PE 20:0_20:3

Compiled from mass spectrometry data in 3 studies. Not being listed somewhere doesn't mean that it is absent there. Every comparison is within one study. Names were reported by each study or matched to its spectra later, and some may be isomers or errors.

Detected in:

left ventricle (Homo sapiens); 2 studies
A549 cells (Homo sapiens); 1 study
A549 cells (Homo sapiens with Rickettsia parkeri); 1 study